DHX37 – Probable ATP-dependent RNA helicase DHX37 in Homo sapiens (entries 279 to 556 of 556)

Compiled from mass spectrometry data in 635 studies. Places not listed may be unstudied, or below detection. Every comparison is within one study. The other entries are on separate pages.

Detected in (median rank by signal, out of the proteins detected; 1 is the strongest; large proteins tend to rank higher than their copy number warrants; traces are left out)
* IGROV1 cells | no. 3000 of 5200 (1 study)
* TT cells | no. 3700 of 8100 (1 study)
* HEL92.1.7 cells | no. 3200 of 5800 (1 study)
* HEL cells | no. 3100 of 5500 (1 study)
* medulloblastoma tumor | no. 3800 of 8300 (1 study)
* MFM223 and MDA-MB-231 cells | no. 3500 of 6900 (1 study)
* AC16 cells (Homo sapiens with Severe acute respiratory syndrome coronavirus 2) | no. 2800 of 4400 (1 study)
* DLD-1 cells | no. 3700 of 7800 (4 studies, 500 to 4500)
* MEG-01 cells | no. 3600 of 7300 (2 studies, 3500 to 3700)
* umbilical vein endothelial cells | no. 3200 of 5900 (2 studies, 3000 to 3500)
* hTERT RPE-1 cells | no. 3700 of 7800 (2 studies, 2500 to 5000)
* lung tumor | no. 3500 of 6800 (2 studies, 3400 to 3600)
* NB1 cells | no. 3900 of 8300 (2 studies, 2900 to 4800)
* glioblastoma cells | no. 4000 of 8700 (2 studies, 2000 to 6000)
* urothelial cells (Homo sapiens with BK polyomavirus) | no. 3700 of 7500 (1 study)
* SK-N-BE(2)-C cells | no. 2900 of 4700 (1 study)
* MNT-1 cells | no. 3300 of 5800 (2 studies, 2300 to 4300)
* COR-L24 cells | no. 4000 of 8500 (1 study)
* neuroblastoma cells | no. 2700 of 3800 (1 study)
* HUVEC-CS cells | no. 3300 of 5900 (1 study)
* H441 cells | no. 3800 of 7700 (2 studies, 3700 to 3900)
* skeletal muscle | no. 3100 of 5100 (1 study)
* iPSC-derived cardiomyocyte differentiation culture | no. 2900 of 4400 (1 study)
* dermal fibroblasts | no. 3700 of 7200 (2 studies, 3500 to 3900)
* urothelial cells | no. 3800 of 7500 (1 study)
* cerebral organoids | no. 3200 of 5400 (1 study)
* Ewing sarcoma xenograft tumors (Homo sapiens with Mus musculus) | no. 3300 of 5600 (1 study)
* iPSC-derived dopaminergic neurons | no. 4100 of 8800 (1 study)
* SaOS-2 cells | no. 3700 of 7000 (1 study)
* mobilized peripheral blood CD34+ cells | no. 4000 of 8300 (1 study)
* KG-1a cells | no. 3400 of 6000 (1 study)
* prostate cancer cells | no. 3700 of 7100 (3 studies, 990 to 3800)
* induced neurons | no. 3900 of 7600 (3 studies, 2300 to 6300)
* Hs 578T cells | no. 3300 of 5500 (1 study)
* iPSC-derived endothelial cells | no. 3700 of 6700 (1 study)
* mammary xenograft tumor (Homo sapiens with Mus musculus) | no. 4000 of 8100 (1 study)
* CD4+CCR6+ T cells | no. 3200 of 5000 (1 study)
* MCF7 and T47D cells | no. 3900 of 7400 (1 study)
* ES-2 cells | no. 3100 of 4800 (1 study)
* bone marrow plasma cells | no. 3500 of 5900 (1 study)
* leukemic stem/progenitor cells | no. 4000 of 7800 (1 study)
* granulosa cells | no. 3100 of 4600 (1 study)
* LPS141 cells | no. 3700 of 6600 (1 study)
* hepatic stellate cells | no. 3700 of 6400 (1 study)
* Mast97 cells | no. 4300 of 8700 (1 study)
* HLE-B3 cells | no. 3100 of 4600 (1 study)
* lentoid bodies | no. 4300 of 8700 (1 study)
* iPSC-derived microglia | no. 3800 of 6700 (2 studies, 3000 to 4600)
* SK-MEL-239 cells | no. 3200 of 4700 (1 study)
* astrocytes (Homo sapiens with Human immunodeficiency virus 1 with Severe acute respiratory syndrome coronavirus 2) | no. 3500 of 5600 (1 study)
* glioma stem cells | no. 4300 of 8500 (2 studies, 3100 to 5500)
* HPAC cells | no. 3700 of 6100 (1 study)
* H9 embryonic stem cells | no. 3200 of 4600 (1 study)
* MAST109 cells | no. 4400 of 8700 (1 study)
* astrocytes (Homo sapiens with Severe acute respiratory syndrome coronavirus 2) | no. 3600 of 5600 (1 study)
* THP-1 cells (Homo sapiens with Semliki Forest virus) | no. 3300 of 4900 (1 study)
* astrocytes | no. 3600 of 5600 (1 study)
* luminal progenitor cells | no. 3700 of 5800 (1 study)
* BT-474 cells | no. 3700 of 6100 (3 studies, 2600 to 4900)
* adrenal gland | no. 4000 of 6900 (2 studies, 3800 to 4200)
* colorectal tumor | no. 4300 of 8000 (2 studies, 3200 to 5500)
* enteroids | no. 3900 of 6300 (1 study)
* MM6 cells | no. 3700 of 5900 (1 study)
* BJ-5ta cells | no. 3900 of 6400 (1 study)
* H4 cells | no. 3500 of 5100 (1 study)
* pericytes | no. 3900 of 6500 (1 study)
* HFFF2 cells | no. 4000 of 6700 (1 study)
* mesangial cells | no. 4100 of 6800 (1 study)
* pelvis bone marrow | no. 3600 of 5500 (1 study)
* SCaBER cells | no. 3600 of 5400 (1 study)
* low-grade serous ovarian carcinoma cell lines | no. 3700 of 5500 (1 study)
* iPSC-derived astrocytes | no. 4200 of 6900 (3 studies, 4100 to 4400)
* cholangiocytes | no. 4400 of 7500 (1 study)
* blastocyst | no. 3800 of 5800 (1 study)
* soleus muscle | no. 3800 of 5800 (1 study)
* HCT-15 cells | no. 3900 of 5900 (2 studies, 3800 to 4000)
* NCI-H2030 cells | no. 4000 of 6200 (1 study)
* valve interstitial cells | no. 4500 of 7600 (1 study)
* pericytes (Homo sapiens with Severe acute respiratory syndrome coronavirus 2) | no. 4100 of 6500 (1 study)
* proximal tubular epithelial cells | no. 4100 of 6400 (1 study)
* RCC4 cells | no. 4100 of 6300 (1 study)
* Mono-Mac-6 cells | no. 4000 of 6000 (1 study)
* MRC-5 cells (Homo sapiens with Simian adenovirus Y25 with Severe acute respiratory syndrome coronavirus 2) | no. 4000 of 5900 (1 study)
* pericytes (Homo sapiens with Human immunodeficiency virus 1 with Severe acute respiratory syndrome coronavirus 2) | no. 4200 of 6500 (1 study)
* placenta barrier model | no. 4400 of 7200 (1 study)
* tumor | no. 4200 of 6200 (1 study)
* pancreas | no. 4200 of 6200 (1 study)
* endothelial colony forming cells | no. 5000 of 8300 (1 study)
* CD8+ CAR-T cells | no. 4400 of 6400 (1 study)
* ovarian tumor | no. 4900 of 8100 (2 studies, 4100 to 5700)
* lung | no. 5400 of 9800 (2 studies, 5100 to 5700)
* VCaP cells | no. 4700 of 7100 (1 study)
* kidney tubulointerstitium | no. 4700 of 6800 (1 study)
* head and neck squamous cell carcinoma tumor | no. 5600 of 9200 (1 study)
* liver metastasis | no. 4900 of 7000 (1 study)
* iPSC-derived astrocytes (Homo sapiens with JC polyomavirus) | no. 5100 of 7600 (1 study)
* iPSC-derived neuronal cells | no. 5200 of 7600 (1 study)

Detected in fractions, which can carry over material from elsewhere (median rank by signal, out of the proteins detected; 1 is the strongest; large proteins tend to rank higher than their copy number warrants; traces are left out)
* HCT116 cells, nucleoli | no. 140 of 970 (1 study)
* Huh7 cells, nucleus | no. 310 of 4200 (1 study)
* HEK293 cells, chromatin | no. 420 of 4500 (1 study)
* RPE1 cells, chromatin | no. 550 of 4600 (1 study)
* HCT116 cells, nucleus | no. 480 of 2300 (1 study)
* ARH-77 cells, cell surface | no. 510 of 2500 (1 study)
* HAP1 cells, nucleus | no. 650 of 2400 (1 study)
* HEK293 cells, Sarkosyl-soluble fraction | no. 810 of 3300 (1 study)
* U2OS cells, chromatin | no. 880 of 3600 (2 studies, 690 to 1100)
* KBM-7 cells, chromatin | no. 860 of 3200 (1 study)
* HEK293T cells, microsomes | no. 1200 of 6400 (1 study)
* H1299 cells, nuclear inclusions | no. 910 of 3300 (1 study)
* AMO-1 cells, cell surface | no. 940 of 3400 (1 study)
* naive pluripotent stem cells, chromatin | no. 1300 of 5600 (1 study)
* fibroblasts, nucleus (Homo sapiens with Murine respirovirus) | no. 1600 of 6600 (1 study)
* fibroblasts, nucleus | no. 1600 of 6600 (1 study)
* iPSC-derived cardiac fibroblast matrix, decellularized extracellular matrix | no. 1700 of 5700 (1 study)
* IMR-90 cells, insoluble fraction | no. 2000 of 7300 (1 study)

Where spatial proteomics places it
* nucleus | U2OS cells, NCI-H1568 cells, NCI-H1975 cells, NCI-H2009 cells, NCI-H727 cells, Flp-In 293 cells, iNeurons, CFBE41o- cells
* high-density nucleosol, including ribosome | HCC827 cells, MCF7 cells, NCI-H322 cells, U251 cells

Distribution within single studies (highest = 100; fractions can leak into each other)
* CAL-51 cells 100, MCF7 cells 78, MDA-MB-157 cells 73, BT-20 cells 69, down to HCC1419 cells 53
* HCC2157 cells 100, BT-549 cells 71, MDA-MB-231 cells 67, MDA-MB-453 cells 66, down to SUM185PE cells 49
* induced pluripotent stem cells 100, embryoid bodies 80, foreskin fibroblasts 52
* KOPN-8 cells cell surface 100, EBV B lymphoblastoid cells cell surface 67, BEL-1 cells cell surface 60, BV-173 cells cell surface 57, down to RS4;11 cells cell surface 26
* ML-2 cells 100, SD-1 cells 100, HL-60 cells 99, SIG-M5 cells 95, down to SET-2 cells 13
* A375 cells 100, SK-MEL-1 cells 57, SH-4 cells 55, G-361 cells 52, down to RPMI-7951 cells 37
* KYSE-270 cells 100, SU.86.86 cells 54, TT cells 21, COR-L24 cells 20
* induced pluripotent stem cells 100, HUVEC 32, iPSC-derived endothelial cells 23
* HEK293T cells 100, Jurkat cells 84, SK-N-AS cells 74, CAL-33 cells 36
* HCT116 cells 100, HEK293T cells 90, U2OS cells 59, RPE1 cells 51
* HuH-6 cells 100, HLF cells 97, HepG2 cells 94, PLC/PRF/5 cells 90, down to SNU-387 cells 23
* BLM cells 100, SK-MEL-2 cells 94, MCF7 cells 72, A431 cells 68, down to K562 cells 40
* PANC-1 cells 100, MIA PaCa-2 cells 50, AsPC-1 cells 35, SW1990 cells 27, down to Panc 10.05 cells 14
* Huh-6 cells 100, HLF cells 96, HepG2 cells 94, PLC/PRF/5 cells 90, down to SNU-387 cells 23
* fractions of HEK293T cells: microsomes 100, whole 68, REEP5-positive ER membrane vesicles 46

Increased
* doxycycline-induced EWSR1-FLI1 knockdown vs untreated [human A673 Ewing sarcoma cells with doxycycline-inducible EWSR1-FLI1 shRNA]: 1.8-fold (n=3)
* EBV infection (2 days) vs uninfected [primary B cells isolated from human peripheral blood and cultured]: 1.6-fold (n=3)
* STBD1 siRNA knockdown vs control siRNA [human clear cell renal cell carcinoma (ccRCC) cell line cells]: 1.6-fold (n=3)
* heat shock vs control [crude chromatin fraction of human HEK293 cells]: 1.9-fold (n=3)
* heat shock followed by recovery vs control [crude chromatin fraction of human HEK293 cells]: 1.8-fold (n=3)
* AAV5 triple transfection (72 h) vs mock transfection [human FreeStyle 293-F (HEK293) suspension cells]: 4-fold (n=3)
* HCMV infection (72 h) vs mock, in wild-type cells [human HFF-1 foreskin fibroblasts]: 1.5-fold (n=4)
* HCMV infection (48 h) vs mock, in ZAP knockout cells [human HFF-1 foreskin fibroblasts]: 1.6-fold (n=4)
* HCMV infection (72 h) vs mock, in ZAP knockout cells [human HFF-1 foreskin fibroblasts]: 1.7-fold (n=4)
* activation for 18 h vs unstimulated [human Jurkat T cells]: 1.5-fold (n=3)
* CDS2 knockout vs control sgRNA [human K562 leukemia cells]: 1.6-fold (n=4)
* PRLX-93936 (500 nM, 10 h) vs DMSO [human PANC-1 pancreatic cancer cells]: 1.7-fold (n=3)
* doxycycline-induced EWSR1-FLI1 knockdown vs untreated [human RD-ES Ewing sarcoma cells with doxycycline-inducible EWSR1-FLI1 shRNA]: 1.9-fold (n=3)
* 12 h after enzymatic dissociation vs undissociated monolayer [human induced pluripotent stem cell-derived retinal pigment epithelium monolayers]: 1.4-fold (n=3)
* 48 h after enzymatic dissociation vs undissociated monolayer [human induced pluripotent stem cell-derived retinal pigment epithelium monolayers]: 1.3-fold (n=3)
* TBXT-inhibiting DARPin D4 vs control DARPin E3_5, both with non-targeting sgRNA [human UM-Chor1 chordoma cells expressing Cas9]: 1.5-fold (n=3)

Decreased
* 22Rv1 prostate cancer cells vs benign RWPE-1 cells, both in MEM [human 22Rv1 prostate cancer cells vs human RWPE-1 benign prostate epithelial cells]: 1.6-fold (n=3)
* A922500 (DGAT1 inhibitor, 72 h) vs untreated [human A375 melanoma cells]: 2-fold (n=3)
* PR8 wild-type influenza A virus infection vs mock [human A549 cells]: 1.6-fold (n=6)
* PR8 virus with NS1 F103/M106 infection vs mock [human A549 cells]: 1.8-fold (n=6)
* tubercidin vs DMSO, SARS-CoV-2 infected [human A549-ACE2 cells]: 1.6-fold (n=4)
* osteogenic induction for 14 days vs growth medium (day 0), mock control cells [human ASC/TERT1 adipose-derived mesenchymal stem cells carrying an empty vector]: 1.8-fold (n=3)
* 24 h after induction vs uninduced, both DMSO vehicle [chromatin fraction of human BLaER1 cells]: 2.7-fold (n=3)
* SARS-CoV-2 infection (24 h) vs mock [human Calu-3 cells]: 1.4-fold (n=3)
* differentiated cells vs stem cells [differentiated epithelial cells of human colon organoids grown in vitro vs stem cells of human colon organoids grown in vitro]: 1.8-fold (n=3)
* cortical organoids (BrainPhys medium) vs undifferentiated iPSCs [10-week cortical organoids differentiated from human induced pluripotent stem cells vs human induced pluripotent stem cells (UCLiOO017-A-1 line)]: 41-fold (n=3)
* 14 days of differentiation (PBS) vs undifferentiated [human neural stem cells differentiated in culture for 14 days vs human neural stem cells in culture]: 1.8-fold (n=3)
* embryoid body differentiation vs undifferentiated stem cells [embryoid bodies differentiated from human H9 embryonic stem cells vs human H9 embryonic stem cells]: 1.4-fold (n=3)
* embryoid body differentiation vs undifferentiated stem cells [embryoid bodies differentiated from human HS980 embryonic stem cells vs human HS980 embryonic stem cells]: 1.4-fold (n=3)
* orthochromatic stage vs polychromatophilic stage [FACS-sorted erythroid cells from in vitro differentiation of human CD34+ hematopoietic stem and progenitor cells]: 1.5-fold (n=4)
* CSC-enriched spheroids in serum-free 3D culture vs adherent parental cells in serum-containing medium [human HCT116 colorectal cancer cells]: 4.9-fold (n=3)
* chronic heat stress 39 °C for 1 day vs 37 °C, Hsp90α knockout [human HEK293T cells]: 1.5-fold (n=3)
* chronic heat stress 39 °C for 4 days vs 37 °C, Hsp90α knockout [human HEK293T cells]: 2.2-fold (n=3)
* chronic heat stress 39 °C for 4 days vs 37 °C, Hsp90β knockout [human HEK293T cells]: 2.1-fold (n=3)
* cysteine-free medium vs complete medium (24 h) [human HEK293T cells]: 2.3-fold (n=4)
* 14 days on 2D polystyrene vs day 0 [CD34-positive hematopoietic stem cells from mobilized peripheral blood of healthy donors, expanded in vitro]: 1.5-fold (n=4)
* 14 days on 3D PDMS scaffolds vs day 0 [CD34-positive hematopoietic stem cells from mobilized peripheral blood of healthy donors, expanded in vitro]: 1.6-fold (n=4)
* sodium butyrate (0.5 mM, 5 days) vs undifferentiated [human HL-60 clone 15 cells]: 1.8-fold (n=4)
* sodium butyrate plus IL-5 (5 days) vs undifferentiated [human HL-60 clone 15 cells]: 1.7-fold (n=4)
* PSTK knockout vs wild type, both treated with BSO [human HT-1080 cells]: 1.6-fold (n=5)
* PHD2 and GSTP1 double knockout vs control [human HT29 colorectal cancer cells]: 1.5-fold (n=3)
* Zika virus infection vs mock, in empty-vector control cells [human Huh7.5 hepatoma cells transduced with lentivirus]: 3.4-fold (n=4)
* dengue virus 2 infection vs mock, in empty-vector control cells [human Huh7.5 hepatoma cells transduced with lentivirus]: 3.3-fold (n=5)
* DMAG-17 (3 days) vs untreated [proliferative early-passage human IMR90 lung fibroblasts]: 1.6-fold (n=3)
* induced hepatocytes vs iPSCs, both control [induced hepatocytes differentiated from human iPSCs in culture vs human induced pluripotent stem cells]: 4.3-fold (n=5)
* Ngn2-induced neurons (18 days) vs hiPSCs [human hiPSC-derived Ngn2-induced neurons vs human hiPSCs]: 4.5-fold (n=2)
* day 2 vs day 0 of neuronal differentiation [H9 human embryonic stem cells differentiating into induced neurons by NGN2 induction]: 1.6-fold (n=2)
* day 4 vs day 0 of neuronal differentiation [H9 human embryonic stem cells differentiating into induced neurons by NGN2 induction]: 1.6-fold (n=2)
* day 6 vs day 0 of neuronal differentiation [H9 human embryonic stem cells differentiating into induced neurons by NGN2 induction]: 1.9-fold (n=2)
* day 8 vs day 0 of neuronal differentiation [H9 human embryonic stem cells differentiating into induced neurons by NGN2 induction]: 1.8-fold (n=2); this study has 2 more such comparisons
* day 7 of neuronal induction vs undifferentiated iPSCs [human iPSC-derived cells carrying doxycycline-inducible NGN2, cultured feeder-free]: 3.4-fold (n=3)
* day 14 of neuronal induction vs undifferentiated iPSCs [human iPSC-derived cells carrying doxycycline-inducible NGN2, cultured feeder-free]: 3.1-fold (n=3)
* day 60 vs day 5 of maturation, wild type [human iPSC-derived cardiomyocytes]: 3.9-fold (n=3)
* day 60 vs day 5 of maturation, cTnC D65A mutant [human iPSC-derived cardiomyocytes]: 2.6-fold (n=3)
* iPSC-derived endothelial cells (day 21) vs undifferentiated iPSCs [human iPSC-derived endothelial cells vs human induced pluripotent stem cells]: 4.2-fold (n=3)
* day 17 of differentiation vs day 0 [human induced pluripotent stem cells differentiated into keratinocytes in culture]: 2.6-fold (n=5)
* day 7 of neuronal differentiation vs undifferentiated iPSCs [human KOLF2.1J iPSCs differentiated into neurons in culture]: 2.7-fold (n=5)
* day 10 of neuronal differentiation vs undifferentiated iPSCs [human KOLF2.1J iPSCs differentiated into neurons in culture]: 4.6-fold (n=5)
* day 14 of neuronal differentiation vs undifferentiated iPSCs [human KOLF2.1J iPSCs differentiated into neurons in culture]: 6.4-fold (n=5)
* day 21 of neuronal differentiation vs undifferentiated iPSCs [human KOLF2.1J iPSCs differentiated into neurons in culture]: 5.7-fold (n=5)
* day 28 of neuronal differentiation vs undifferentiated iPSCs [human KOLF2.1J iPSCs differentiated into neurons in culture]: 8-fold (n=5)
* day 3 vs day 0 of doxycycline-induced NGN3 differentiation [human NGN3-inducible iPSC-derived neurons (NGN3m line) differentiated in culture]: 2-fold (n=3)
* day 5 vs day 0 of doxycycline-induced NGN3 differentiation [human NGN3-inducible iPSC-derived neurons (NGN3m line) differentiated in culture]: 2.3-fold (n=3)
* apical-out suspension culture vs Matrigel culture, both in differentiation medium for 6 days [human jejunal enteroids derived from adult stem cells]: 9.6-fold (n=4)
* PMA vs untreated, in SNORD127-inactivated cells [human K562 cells with SNORD127 gene inactivated]: 2-fold (n=3)
* PMA vs untreated, in SNORD98-inactivated cells [human K562 cells with SNORD98 gene inactivated]: 1.8-fold (n=4)
* PMA vs untreated, in SNORD91A-inactivated cells [human K562 cells with SNORD91A gene inactivated]: 2.1-fold (n=4)
* heat shock (0 h recovery) vs mock shock [NP-40-soluble proteins of human K562 cells]: 1.6-fold (n=3)
* heat shock (1 h recovery) vs mock shock [NP-40-soluble proteins of human K562 cells]: 1.3-fold (n=3)
* heat shock (2 h recovery) vs mock shock [NP-40-soluble proteins of human K562 cells]: 1.4-fold (n=3)
* heat shock (3 h recovery) vs mock shock [NP-40-soluble proteins of human K562 cells]: 1.4-fold (n=3)
* ATP6V1E1 knockdown vs non-targeting control [lysosomes isolated by Lyso-IP from human K562 CRISPRi cells (total lysosomal extract)]: 2.5-fold (n=3)
* 10 nM R1881 vs ethanol vehicle [human LNCaP cells grown in charcoal-stripped serum medium]: 1.5-fold (n=3)
* day 15 of differentiation vs day 0, wild type [human LUHMES cells differentiated towards neurons in culture]: 5.3-fold (n=3)
* STARD7 shRNA knockdown vs control shRNA [human MCF7 breast cancer cells]: 1.7-fold (n=3)
* long-term estrogen-deprived (LTED) vs parental, both serum-starved and unstimulated [human MCF7 breast cancer cells]: 1.5-fold (n=3)
* long-term estrogen-deprived (LTED) cells in their own estrogen-free medium vs parental cells in normal medium [human MCF7 breast cancer cells]: 1.7-fold (n=3)
* long-term estrogen deprivation vs parental regular medium [human MCF7 breast cancer cells]: 1.8-fold (n=3)
* cisplatin-resistant vs cisplatin-sensitive [human MDA-MB-231 triple-negative breast cancer cells]: 1.6-fold (n=3)
* cisplatin-resistant vs cisplatin-sensitive [human MDA-MB-231 triple-negative breast cancer cells]: 1.5-fold (n=3)
* palbociclib (7 days) vs DMSO, in serum-containing medium [human MDA-MB-231 breast cancer cells]: 2.1-fold (n=2)
* palbociclib (7 days) vs DMSO, serum-free medium for the last 24 h [human MDA-MB-231 breast cancer cells]: 1.6-fold (n=3)
* actinomycin D (18 h) vs untreated [human MDA-MB-231 breast cancer cells]: 1.7-fold (n=5)
* E14 (1 µM, 18 h) vs DMSO [human MM.1S multiple myeloma cells]: 1.6-fold (n=4)
* PMA (96 h) vs untreated [human MO3.13 oligodendroglial cell line]: 1.7-fold (n=3)
* wheldone (1 µM, 24 h) vs DMSO [human OV231 ovarian cancer cells]: 1.8-fold (n=3)
* wheldone (1 µM, 24 h) vs DMSO [human OVCAR3 ovarian cancer cells]: 1.6-fold (n=3)
* RMC-7977 (168 h) vs DMSO [human PANC-1 pancreatic cancer cells]: 1.8-fold (n=3)
* 5 uM brequinar (24 h) vs DMSO [human PaTu-8902 pancreatic cancer cells]: 1.5-fold (n=3)
* 500 nM brequinar (7 days) vs DMSO [human PaTu-8902 pancreatic cancer cells]: 1.6-fold (n=3)
* 5 uM brequinar (7 days) vs DMSO [human PaTu-8902 pancreatic cancer cells]: 2.3-fold (n=3)
* 5 uM brequinar (24 h) vs DMSO [human PaTu-8988T pancreatic cancer cells]: 1.9-fold (n=3)
* STAU1 knockdown vs control [human RD embryonal rhabdomyosarcoma cells]: 2.3-fold (n=3)
* day 3 vs day 0 of neuronal induction, 2D culture [human ReNcell neural stem cells differentiated into neurons]: 1.7-fold (n=2)
* day 8 vs day 0 of neuronal induction, 2D culture [human ReNcell neural stem cells differentiated into neurons]: 2.3-fold (n=2)
* day 18 vs day 0 of neuronal induction, 2D culture [human ReNcell neural stem cells differentiated into neurons]: 2.2-fold (n=2)
* day 3 vs day 0 of neuronal induction, 3D culture [human ReNcell neural stem cells differentiated into neurons]: 2.2-fold (n=2); this study has 2 more such comparisons
* palbociclib 6 days vs 2 days [human RPE1 cells arrested in G1 with palbociclib]: 1.4-fold (n=3)
* 6 h recovery vs no recovery after 1.75 mM formaldehyde, wild type [DNA-cross-linked proteins purified (PxP) from human RPE1 cells]: quantified only in WT 0 h (n=3)
* CTCF degradation by IAA (48 h) vs untreated [human SEM B-cell acute lymphoblastic leukemia cells carrying an auxin-inducible degron on CTCF]: 1.3-fold (n=3)
* differentiated vs undifferentiated, wild type [human SH-SY5Y neuroblastoma cells]: 1.9-fold (n=3)
* PMA-differentiated M0 macrophages vs undifferentiated THP-1 monocytes [PMA-differentiated human THP-1 macrophages vs human THP-1 cells]: 1.8-fold (n=3)
* DON vs untreated [human U937 promonocytic cells]: 1.4-fold (n=3)
* DON plus prostratin vs untreated [human U937 promonocytic cells]: 1.4-fold (n=3)
* reconditioning with whole blood vs decellularized [tissue-engineered human veins]: 1.9-fold (n=15)
* aging vs control [human WI-38 fibroblast cells]: 2.1-fold

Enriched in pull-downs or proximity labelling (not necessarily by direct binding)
* TCL1A antibody pull-down vs IgG isotype control [immunoprecipitates from human chronic lymphocytic leukemia cells vs immunoprecipitates from human B-cell lysates]: quantified only in CLL TCL1A IP (n=3)
* RP11-433J24.5 microprotein pull-down vs FLAG control [anti-FLAG pull-downs from human cells expressing FLAG-tagged constructs]: 4.5-fold (n=3)
* modified AMANZI A RNA pull-down vs sense control RNA pull-down [RNA pull-downs from nuclear extract of human cultured cells]: 2.2-fold (n=3)
* AMANZI G RNA pull-down vs sense control RNA pull-down [RNA pull-downs from nuclear extract of human cultured cells]: 2-fold (n=3)
* BirA*-ARGLU1 pull-down vs BirA* alone, both vehicle-treated [BioID streptavidin pull-downs of BirA*-ARGLU1 from human Flp-In T-REx 293 cells vs streptavidin pull-downs of BirA* control from human Flp-In T-REx 293 cells]: quantified only in ARGLU1 vehicle (n=2)
* BirA*-FTO pull-down vs NLS-BirA* [streptavidin BioID pull-downs from human HEK293 T-REx Flp-In cells]: 3.2-fold (n=4)
* ADAR1 p110 wild-type bait vs GFP control bait, no interferon [tagged-bait pull-downs from human Flp-In T-REx 293 cells]: 14-fold (n=3)
* ADAR1 p150 wild-type bait vs GFP control bait, no interferon [tagged-bait pull-downs from human Flp-In T-REx 293 cells]: 6.5-fold (n=2)
* ADAR1 p110 wild-type bait vs GFP control bait, interferon treated [tagged-bait pull-downs from human Flp-In T-REx 293 cells]: 16-fold (n=3)
* anti-FLAG (FLAG-TCF7L1) pull-down vs IgG control [chromatin immunoprecipitates from doxycycline-induced human H9-TCF7L1 embryonic stem cells]: quantified only in FLAG-TCF7L1 (n=3)
* DDX5 IP vs IgG IP, mock-infected [anti-DDX5 immunoprecipitates from human HCT116 cells]: quantified only in Mock DDX5 (n=2)
* RPS3A-GFP pull-down vs untagged control [anti-GFP pull-downs from human HCT116 cells]: 2.4-fold (n=3)
* ZCCHC4-GFP pull-down vs GFP alone [anti-GFP pull-downs from human HEK293 cells expressing ZCCHC4-GFP vs anti-GFP pull-downs from human HEK293 cells expressing GFP]: quantified only in ZCCHC4-GFP (n=6)
* GFP-METTL9 pull-down vs GFP alone [GFP-Trap pull-downs from human HEK-293 T-REx Flp-In cells]: quantified only in GFP-METTL9 (n=3)
* wild-type FUBI-eS30-StHA pull-down vs HASt-GFP pull-down [StrepTactin pull-downs from human HEK293 Flp-In T-REx cells]: quantified only in FUBI-eS30 WT (n=3)
* G73,74A FUBI-eS30-StHA pull-down vs HASt-GFP pull-down [StrepTactin pull-downs from human HEK293 Flp-In T-REx cells]: quantified only in G73,74A mutant (n=3)
* G74V FUBI-eS30-StHA pull-down vs HASt-GFP pull-down [StrepTactin pull-downs from human HEK293 Flp-In T-REx cells]: quantified only in G74V mutant (n=3)
* Flag-GNL3 pull-down vs Flag vector control pull-down [anti-Flag pull-downs from human HEK293 cells stably expressing Flag vector or Flag-GNL3]: quantified only in Flag-GNL3 (n=3)
* ZBTB11-GFP pull-down vs GFP alone [anti-GFP chromatin pull-downs from human HEK293T cells with doxycycline-induced GFP-tagged protein]: quantified only in ZBTB11-GFP (n=2)
* ZBTB7A-GFP pull-down vs GFP alone [anti-GFP chromatin pull-downs from human HEK293T cells with doxycycline-induced GFP-tagged protein]: quantified only in ZBTB7A-GFP (n=2)
* TRMT112-BirA* pull-down vs eGFP-BirA* [BioID streptavidin pull-downs from human HEK293T cells]: quantified only in TRMT112 WT (n=5)
* CEP70 CC1-2 fragment pull-down vs RAF1 control pull-down [anti-FLAG pull-downs from human HEK293T cells transfected with N-terminal Strep-Flag-tagged constructs]: 6.4-fold (n=6)
* FLAG-SpCas9 wild type pull-down vs FLAG empty vector [anti-FLAG pull-downs from human HEK293T cells]: 7.2-fold (n=3)
* FLAG-SpCas9 EAAE mutant pull-down vs FLAG empty vector [anti-FLAG pull-downs from human HEK293T cells]: 6.3-fold (n=2)
* CXXC1 pull-down vs IgG control [anti-IgG, anti-CXXC1 and anti-SETD1 immunoprecipitations from human multiple myeloma cells]: quantified only in CXXC1 IP (n=4)
* EVI1 IP vs IgG IP, in 4x PLASS control cells [anti-EVI1 immunoprecipitates from nuclear lysates of human MUTZ3 cells vs IgG control immunoprecipitates from nuclear lysates of human MUTZ3 cells]: quantified only in EVI1 IP PLASS (n=3)
* EVI1 IP vs IgG IP, in 4x PLDLS cells [anti-EVI1 immunoprecipitates from nuclear lysates of human MUTZ3 cells vs IgG control immunoprecipitates from nuclear lysates of human MUTZ3 cells]: quantified only in EVI1 IP PLDLS (n=3)

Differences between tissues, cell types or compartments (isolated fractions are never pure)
* late vs early endosomes, infected without amphotericin B [Homo sapiens A549 cells]: 1.8-fold lower (n=3)
* nucleus vs cytosol, resting cells [Homo sapiens CD4+ T cells]: 3.2-fold higher (n=3)
* nucleus vs cytoplasm in mock-infected cells [Homo sapiens cultured cells]: 52-fold higher (n=4)
* fibroblasts vs iPSCs [Homo sapiens]: 1.9-fold lower (n=3)
* foreskin fibroblasts vs H9 embryonic stem cells [Homo sapiens]: 1.5-fold lower (n=3)
* foreskin fibroblasts vs HS980 embryonic stem cells [Homo sapiens]: 1.4-fold lower (n=3)
* nuclear vs cytoplasmic fraction, mock-infected [Homo sapiens foreskin fibroblasts]: 9.7-fold higher (n=3)
* HCT116 vs HCT15 cells, both with BSA vehicle [Homo sapiens]: 1.6-fold higher (n=6)
* nuclear fraction vs cytoplasmic fraction [Homo sapiens HEK293F cells]: 4.7-fold higher (n=4)
* microsomes vs cell lysate [human HEK293T cells expressing cleavable epitope-tagged REEP5]: 1.4-fold higher (n=3)
* HUVECs vs iPSCs [Homo sapiens]: 3.2-fold lower (n=3)
* liver sinusoidal endothelial cells vs hepatocytes [Homo sapiens]: 9.6-fold higher (n=3)
* nucleus vs cytosol [human neural stem cells]: 1.8-fold higher (n=4)